Title: Saccharomyces cerevisiae MIC12 (MICOS complex subunit MIC12)

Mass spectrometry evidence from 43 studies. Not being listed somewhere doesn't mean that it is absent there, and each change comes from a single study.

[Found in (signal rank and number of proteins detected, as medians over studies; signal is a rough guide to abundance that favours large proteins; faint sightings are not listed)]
cultured cells; rank 1600 of 3800 (30 studies, middle half 1400 to 2100)

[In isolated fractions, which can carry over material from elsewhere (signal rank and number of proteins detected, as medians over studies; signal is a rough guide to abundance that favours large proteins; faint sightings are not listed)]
cultured cells, mitochondria; rank 240 of 2600 (7 studies, 180 to 770)
cultured cells, nucleus; rank 620 of 3300 (1 study)
cultured cells, 3,000 g pellet; rank 1000 of 3900 (1 study)
cultured cells, 1,000 g pellet; rank 1200 of 3900 (1 study)

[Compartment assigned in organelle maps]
mitochondrion; yeast cells

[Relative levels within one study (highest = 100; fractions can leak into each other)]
fractions of cultured cells: 3,000 g pellet 100, 1,000 g pellet 83, 6,000 g pellet 27

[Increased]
rpn4 deletion vs wild type, both untreated, in wild-type Saccharomyces cerevisiae cells grown in SCD medium: 1.6-fold (n=4)
nitrogen limitation (C/N 30) vs carbon limitation, in Saccharomyces cerevisiae chemostat cultures at dilution rate 0.2 per hour: 2.2-fold (n=2)
nitrogen limitation (C/N 50) vs carbon limitation, in Saccharomyces cerevisiae chemostat cultures at dilution rate 0.2 per hour: 2.5-fold (n=2)
nitrogen limitation (C/N 115) vs carbon limitation, in Saccharomyces cerevisiae chemostat cultures at dilution rate 0.2 per hour: 2.3-fold (n=2)
ethanol vs glucose as carbon source, wild type, in Saccharomyces cerevisiae cells: 5.8-fold (n=4)
oleate vs glucose as carbon source, in whole cells of Saccharomyces cerevisiae strain BY4741: 1.7-fold (n=4)

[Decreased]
42 °C for 60 min vs 25 °C, wild type, in Saccharomyces cerevisiae cells: quantified only in WT pellet 25C (n=3)
2 h recovery vs YPE growth, wild type, in Saccharomyces cerevisiae cells: 2-fold (n=3)

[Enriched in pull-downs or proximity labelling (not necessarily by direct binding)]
V5-Pdr3 pull-down vs untagged control, both under import stress, in anti-V5 pull-downs of V5-Pdr3 from W303 yeast cells vs anti-V5 pull-downs from W303 yeast cells (no V5 tag control): 2.3-fold (n=2)
Psd1-His vs untagged wild type, in Psd1-His containing complexes from mitochondria of Saccharomyces cerevisiae: 3.6-fold (n=4)
intermembrane space APEX vs no APEX, wild type, in streptavidin pull-downs of biotinylated proteins from isolated mitochondria of Saccharomyces cerevisiae: quantified only in WT IMS-APEX (n=4)
Aim11-HA pull-down vs empty vector, in anti-HA immunoprecipitates from isolated mitochondria of Saccharomyces cerevisiae: quantified only in Aim11-HA (n=2)

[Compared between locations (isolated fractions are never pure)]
Elo3-isolated ER membranes vs whole cell lysate, in Saccharomyces cerevisiae cells expressing Elo3 bait grown in SCD complete medium: 4-fold higher (n=3)
Rtn1-isolated ER membranes vs whole cell lysate, in Saccharomyces cerevisiae cells expressing Rtn1 bait grown in SCD complete medium: 3.9-fold higher (n=3)